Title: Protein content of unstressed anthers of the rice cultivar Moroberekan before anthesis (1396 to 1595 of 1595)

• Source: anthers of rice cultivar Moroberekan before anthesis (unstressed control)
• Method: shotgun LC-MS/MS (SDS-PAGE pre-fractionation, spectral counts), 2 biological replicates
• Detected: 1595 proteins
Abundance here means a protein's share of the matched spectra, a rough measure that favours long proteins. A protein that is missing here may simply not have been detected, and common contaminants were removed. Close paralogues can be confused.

LOC_Os01g15830.1 (peroxidase precursor, putative, expressed): 0.017%; NAP1;2 (Nucleosome assembly protein 1;2): 0.017%; LOC_Os02g27760.1 (40S ribosomal protein S15a, putative, expressed): 0.017%; LOC_Os01g25880.1 (dephospho-CoA kinase, putative, expressed): 0.017%; LOC_Os12g22030 (serine hydroxymethyltransferase, mitochondrial precursor, putative, expressed): 0.017%; LOC_Os08g04630.1 (external NADH-ubiquinone oxidoreductase 1, mitochondrial precursor, putative, expressed): 0.017%; HRD3 (ERAD-associated E3 ubiquitin-protein ligase component HRD3): 0.017%; LOC_Os01g48910.3 (AMP-binding enzyme, putative, expressed): 0.017%; LOC_Os02g21460.2 (uncharacterized protein yqjG, putative, expressed): 0.017%; RGP2 (Ras-related protein RGP2): 0.017%; LOC_Os09g11250.1 (co-chaperone GrpE protein, putative, expressed): 0.017%.
LOC_Os03g17020 (GTPase-activating protein, putative, expressed): 0.017%; PBD1 (Proteasome subunit beta type-2): 0.017%; LOC_Os09g03890.1 (octicosapeptide/Phox/Bem1p, putative, expressed): 0.017%; LOC_Os02g22260.1 (fruit protein PKIWI502, putative, expressed): 0.017%; LOC_Os02g48000.3 (TBC domain containing protein, expressed): 0.017%; LOC_Os08g17600.1 (SNARE domain containing protein, putative, expressed): 0.017%; PYRD (Dihydroorotate dehydrogenase (quinone), mitochondrial): 0.017%; LOC_Os08g36630.1 (bifunctional monodehydroascorbate reductase and carbonic anhydrasenectarin-3 precursor, putative, expressed): 0.017%; LOC_Os07g16040.1 (erythronate-4-phosphate dehydrogenase domain containing protein, expressed): 0.017%; LOC_Os02g56190.1 (expressed protein): 0.017%; LOC_Os02g57100.1 (expressed protein): 0.017%.
LOC_Os03g29770 (EF hand family protein, expressed): 0.017%; LOC_Os02g24634.1 (photosystem II D2 protein, putative, expressed): 0.017%; LOC_Os11g01600 (macrophage migration inhibitory factor, putative, expressed): 0.017%; YCHF1 (Obg-like ATPase 1): 0.017%; LOC_Os02g14929.1 (T-complex protein, putative, expressed): 0.017%; LOC_Os01g09000.1 (glutaminyl-tRNA synthetase, putative, expressed): 0.017%; LOC_Os03g62370 (WD40-like Beta Propeller Repeat family protein, expressed): 0.017%; LOC_Os02g51100.1 (arsenical pump-driving ATPase, putative, expressed): 0.017%; LOC_Os12g12370 (outer envelope protein, putative, expressed): 0.017%; LOC_Os05g01480.1 (ras-related protein, putative, expressed): 0.017%; TIM9 (Mitochondrial import inner membrane translocase subunit Tim9): 0.017%.
LOC_Os03g27460 (heat shock protein DnaJ, putative, expressed): 0.017%; LOC_Os10g41470 (60S ribosomal protein L27-3, putative, expressed): 0.017%; LOC_Os10g22070 (glutathione S-transferase, putative, expressed): 0.017%; LOC_Os05g02510.1 (beta-hexosaminidase precursor, putative, expressed): 0.017%; LOC_Os04g35780.1 (expressed protein): 0.017%; LOC_Os05g07640.1 (expressed protein): 0.017%; G6PGH2 (6-phosphogluconate dehydrogenase, decarboxylating 2, chloroplastic): 0.017%; LOC_Os01g37832.1 (thioredoxin, putative, expressed): 0.017%; LOC_Os05g46620.1 (chaperone protein dnaJ 10, putative, expressed): 0.017%; LOC_Os03g03720 (glyceraldehyde-3-phosphate dehydrogenase, putative, expressed): 0.017%; ILL8 (IAA-amino acid hydrolase ILR1-like 8): 0.017%.
LOC_Os01g56180.1 (expressed protein): 0.017%; ITPK5 (Inositol-tetrakisphosphate 1-kinase 5): 0.017%; LOC_Os02g58590.1 (N-acetylglucosaminyltransferase I, putative, expressed): 0.017%; LOC_Os10g33680 (serine/threonine-protein phosphatase 2A regulatory subunit B subunitbeta, putative, expressed): 0.017%; MSBP2 (Membrane steroid-binding protein 2): 0.017%; LOC_Os01g55520.1 (ATROPGEF7/ROPGEF7, putative, expressed): 0.017%; LOC_Os04g55960.1 (NADPH reductase, putative, expressed): 0.017%; LOC_Os04g59190.1 (peroxidase precursor, putative, expressed): 0.017%; APY1 (Probable apyrase 1): 0.017%; LOC_Os01g01640.1 (Rer1 protein, putative, expressed): 0.017%; LOC_Os05g41180.1 (peptidase, T1 family, putative, expressed): 0.017%.
LOC_Os08g19780.1 (expressed protein): 0.017%; LOC_Os06g16260.2 (OsSigP5 - Putative Type I Signal Peptidase homologue): 0.017%; PDIL2-3 (Protein disulfide isomerase-like 2-3): 0.017%; RAN2 (GTP-binding nuclear protein Ran-2): 0.017%; LOC_Os06g09230.2 (serine threonine kinase, putative, expressed): 0.017%; LOC_Os11g43890 (WD domain, G-beta repeat domain containing protein, expressed): 0.017%; LOC_Os11g42350 (glutathione synthetase, chloroplast precursor, putative, expressed): 0.017%; LOC_Os10g26390 (Oxidoreductase family, NAD-binding Rossmann fold containing protein, expressed): 0.017%; LOC_Os02g54590.1 (serine threonine kinase, putative, expressed): 0.017%; CAD3 (Probable cinnamyl alcohol dehydrogenase 3): 0.017%; LOC_Os11g07440 (plant neutral invertase domain containing protein, expressed): 0.017%.
LOC_Os09g09790.1 (Fe-S metabolism associated domain containing protein, expressed): 0.017%; LOC_Os06g04820.1 (leucine carboxyl methyltransferase 1, putative, expressed): 0.017%; HSP23.2 (23.2 kDa heat shock protein): 0.017%; Os01g0618500 (DEAD-box ATP-dependent RNA helicase 26): 0.017%; SSRP1-B (FACT complex subunit SSRP1-B): 0.017%; LOC_Os03g08810 (expressed protein): 0.017%; LOC_Os11g41130 (vacuolar protein sorting-associated protein 26, putative, expressed): 0.017%; LOC_Os04g40180.1 (expressed protein): 0.017%; LOC_Os10g09850 (EF hand family protein, putative, expressed): 0.017%; LOC_Os04g32650.1 (tRNA synthetase class II core domain containing protein, expressed): 0.017%; PRP19 (Pre-mRNA-processing factor 19): 0.017%.
LOC_Os06g21560.1 (CDK5RAP3, putative, expressed): 0.017%; LOC_Os04g52850.1 (OTU-like cysteine protease family protein, putative, expressed): 0.017%; LOC_Os06g21480.1 (60S ribosomal protein L31, putative, expressed): 0.017%; LOC_Os02g29320.1 (expressed protein): 0.017%; LOC_Os02g57590.2 (rRNA 2-O-methyltransferase fibrillarin 2, putative, expressed): 0.017%; LOC_Os03g47930 (expressed protein): 0.017%; LOC_Os08g04180.1 (tryptophan synthase beta chain 1, putative, expressed): 0.017%; LOC_Os07g45195.1 (expressed protein): 0.017%; LOC_Os02g46150.1 (GAMM1 protein-like, putative, expressed): 0.017%; AGO2 (Protein argonaute 2): 0.017%; LOC_Os02g05360.1 (expressed protein): 0.017%.
LOC_Os04g16770.1 (photosynthetic reaction center protein, putative, expressed): 0.017%; LOC_Os01g16970.3 (glucosidase II beta subunit-like domain containing protein, expressed): 0.017%; Smt1-1 (Cycloartenol-C-24-methyltransferase 1): 0.017%; USP (UDP-sugar pyrophosphorylase): 0.017%; LOC_Os05g45740.2 (mitochondrial ATP synthase g subunit family protein, putative, expressed): 0.017%; LOC_Os04g02870.4 (RNA recognition motif containing protein, putative, expressed): 0.017%; LOC_Os01g71270.1 (eukaryotic peptide chain release factor subunit 1-1, putative, expressed): 0.017%; HD3A (Protein HEADING DATE 3A): 0.017%; LOC_Os03g51140 (HEAT repeat family protein, putative, expressed): 0.017%; LOC_Os03g15900 (SH3 domain containing protein, expressed): 0.017%; LOC_Os09g33810.5 (ankyrin repeat domain containing protein, putative, expressed): 0.017%.
LOC_Os12g06560 (expressed protein): 0.017%; HEMC (Porphobilinogen deaminase, chloroplastic): 0.017%; LOC_Os07g10500.1 (cytochrome b-c1 complex subunit 7, putative, expressed): 0.017%; LOC_Os01g56764.1 (expressed protein): 0.017%; LOC_Os05g35580.1 (amidophosphoribosyltransferase, chloroplast precursor, putative, expressed): 0.017%; LOC_Os01g26160.2 (exportin 1, putative, expressed): 0.017%; LOC_Os02g21660.3 (L1P family of ribosomal proteins domain containing protein, expressed): 0.017%; D2HGDH (Probable D-2-hydroxyglutarate dehydrogenase, mitochondrial): 0.017%; TRXH (Thioredoxin H1): 0.017%; LOC_Os07g09400.1 (RNA ligase isoform 1, putative, expressed): 0.017%; LOC_Os04g58710.1 (AMP-binding domain containing protein, expressed): 0.017%.
LOC_Os01g15010.1 (miro, putative, expressed): 0.017%; LOC_Os02g01170.1 (HECT-domain domain containing protein, expressed): 0.017%; Os03g0158200 (DEAD-box ATP-dependent RNA helicase 38): 0.017%; LOC_Os01g03070.2 (transposon protein, putative, unclassified, expressed): 0.017%; LOC_Os06g40040.1 (protein of unknown function domain containing protein, expressed): 0.017%; SUS4 (Sucrose synthase 4): 0.017%; 4CLL4 (4-coumarate--CoA ligase-like 4): 0.017%; LOC_Os03g59350 (anthocyanin 3-O-beta-glucosyltransferase, putative, expressed): 0.017%; LOC_Os04g59210.1 (peroxidase precursor, putative, expressed): 0.017%; LOC_Os03g64080 (retrotransposon protein, putative, Ty1-copia subclass, expressed): 0.017%; BADH1 (Betaine aldehyde dehydrogenase 1): 0.017%.
LOC_Os02g56840.1 (OsFBX70 - F-box domain containing protein, expressed): 0.017%; LOC_Os12g06670 (protein kinase family protein, putative, expressed): 0.017%; LOC_Os05g03480.5 (acyl-coenzyme A dehydrogenase, mitochondrial precursor, putative, expressed): 0.017%; LOC_Os02g35160.1 (ligatin, putative, expressed): 0.017%; LOC_Os06g01500.3 (IQ calmodulin-binding motif family protein, putative, expressed): 0.017%; LOC_Os07g07990.1 (uncharacterized protein At4g06744 precursor, putative, expressed): 0.017%; LOC_Os11g32780 (expressed protein): 0.017%; LOC_Os07g10590.1 (transporter family protein, putative, expressed): 0.017%; LOC_Os03g44500 (serine/threonine protein phosphatase, putative, expressed): 0.017%; LOC_Os02g38440.1 (oxidoreductase, short chain dehydrogenase/reductase family, putative, expressed): 0.017%; LOC_Os11g29780 (plant-specific domain TIGR01627 family protein, expressed): 0.017%.
LOC_Os08g13690.1 (60S ribosomal protein L7, putative, expressed): 0.017%; LOC_Os11g45220 (IWS1 homolog A, putative, expressed): 0.017%; LOC_Os07g01870.1 (ribosomal protein L13, putative, expressed): 0.017%; LOC_Os01g46980.1 (vacuolar ATP synthase subunit E, putative, expressed): 0.017%; LOC_Os07g07250.1 (eukaryotic translation initiation factor 3 subunit E, putative, expressed): 0.017%; LOC_Os06g37160.1 (transmembrane 9 superfamily member, putative, expressed): 0.017%; LOC_Os03g50325.1 (phosphatidylinositol 4-kinase, putative, expressed): 0.017%; LOC_Os01g42820.2 (RNA recognition motif containing protein, putative, expressed): 0.017%; LOC_Os06g04280.1 (3-phosphoshikimate 1-carboxyvinyltransferase, chloroplast precursor, putative, expressed): 0.017%; LOC_Os11g01300 (protein transport protein Sec61 subunit beta, putative, expressed): 0.017%; Os06g0152100 (Profilin LP04): 0.017%.
CINV1 (Cytosolic invertase 1): 0.017%; LOC_Os12g25710 (bifunctional aminoacyl-tRNA synthetase, putative, expressed): 0.017%; LOC_Os04g42000.1 (6,7-dimethyl-8-ribityllumazine synthase, chloroplast precursor, putative, expressed): 0.017%; PP2A1 (Serine/threonine-protein phosphatase PP2A-1 catalytic subunit): 0.017%; SODCC2 (Superoxide dismutase [Cu-Zn] 2): 0.017%; ERDJ2 (DnaJ protein ERDJ2): 0.017%; LOC_Os05g37160.1 (tubulin/FtsZ domain containing protein, putative, expressed): 0.017%; LOC_Os12g37360 (miro, putative, expressed): 0.017%; LOC_Os07g38560.1 (adenylyl-sulfate kinase, putative, expressed): 0.017%; LOC_Os05g32230.1 (expressed protein): 0.017%; LOC_Os02g03480.1 (THION24 - Plant thionin family protein precursor, expressed): 0.017%.
LOC_Os05g28510.1 (importin subunit beta, putative, expressed): 0.017%; PIP1-1 (Aquaporin PIP1-1): 0.017%; LOC_Os05g48340.3 (proteasome-related, putative, expressed): 0.017%; CPK6 (Calcium-dependent protein kinase 6): 0.017%; LOC_Os03g56280 (lactate/malate dehydrogenase, putative, expressed): 0.017%; LOC_Os07g01760.1 (aminotransferase, classes I and II, domain containing protein, expressed): 0.017%; LOC_Os07g32460.1 (src homology-3 domain protein 3, putative, expressed): 0.017%; LOC_Os07g42810.2 (adaptor complexes medium subunit family domain containing protein, expressed): 0.017%; LOC_Os07g14080.1 (transferase family protein, putative, expressed): 0.017%; LOC_Os08g10608.1 (ribosomal protein S17, putative, expressed): 0.017%; LOC_Os01g57230.1 (BTBN1 - Bric-a-Brac, Tramtrack, Broad Complex BTB domain with non-phototropic hypocotyl 3 NPH3 and coiled-coil domains, expressed): 0.017%.
LOC_Os01g26000.1 (expressed protein): 0.017%; CYL1 (Cyclase-like protein 1): 0.017%; LOC_Os06g42560.3 (tryptophan synthase beta chain 2, putative, expressed): 0.017%; LOC_Os05g14194.1 (glyoxalase family protein, putative, expressed): 0.017%; OEP80 (Outer envelope protein 80, chloroplastic): 0.017%; LOC_Os03g22690 (nucleoporin interacting component, putative, expressed): 0.017%; LOC_Os10g37340 (cystathionine gamma-synthase, putative, expressed): 0.017%; ILL9 (IAA-amino acid hydrolase ILR1-like 9): 0.017%; LOC_Os02g07160.1 (glyoxalase family protein, putative, expressed): 0.017%; LOC_Os04g04020.1 (protein transport protein Sec24-like, putative, expressed): 0.017%; PP2C13 (Probable protein phosphatase 2C member 13, mitochondrial): 0.017%.
LOC_Os06g38550.1 (expressed protein): 0.017%; LOC_Os06g20090.1 (NUP155, putative, expressed): 0.017%; Os12g0183300 (3'(2'),5'-bisphosphate nucleotidase): 0.017%; LOC_Os02g11040.1 (expressed protein): 0.017%; LOC_Os06g08080.1 (inorganic H+ pyrophosphatase, putative, expressed): 0.017%; LOC_Os01g05010.1 (mitochondrial glycoprotein, putative, expressed): 0.017%; LOC_Os09g10820.1 (oxidoreductase domain protein, putative, expressed): 0.017%; LOC_Os07g13590.1 (expressed protein): 0.017%; LOC_Os12g01530 (ferritin-1, chloroplast precursor, putative, expressed): 0.017%; ACBP6 (Acyl-CoA-binding domain-containing protein 6): 0.017%; LOC_Os03g06760 (exocyst complex component 6, putative, expressed): 0.017%.
LOC_Os12g34860 (phenylalanyl-tRNA synthetase, putative, expressed): 0.017%, seen in 1 of 2; LOC_Os03g57300 (expressed protein): 0.017%, seen in 1 of 2; LOC_Os02g04540.1 (retrotransposon protein, putative, unclassified, expressed): 0.017%, seen in 1 of 2; RPS15 (Small ribosomal subunit protein uS19): 0.017%, seen in 1 of 2; SPS4 (Probable sucrose-phosphate synthase 4): 0.017%, seen in 1 of 2; WDL1 (GDSL esterase/lipase WDL1): 0.017%, seen in 1 of 2; Os10g0205200 (Ubiquitin-fold modifier-conjugating enzyme 1): 0.017%, seen in 1 of 2; LOC_Os06g40600.1 (elongation factor, putative, expressed): 0.017%, seen in 1 of 2; LOC_Os01g17180.1 (proteasome subunit, putative, expressed): 0.017%, seen in 1 of 2; LOC_Os01g16940.1 (MazG nucleotide pyrophosphohydrolase domain containing protein, expressed): 0.017%, seen in 1 of 2; LOC_Os10g39620 (ubiquitin family protein, putative, expressed): 0.017%, seen in 1 of 2.
IRL3 (Plant intracellular Ras-group-related LRR protein 3): 0.017%, seen in 1 of 2; MSRA2-1 (Peptide methionine sulfoxide reductase A2-1): 0.017%, seen in 1 of 2.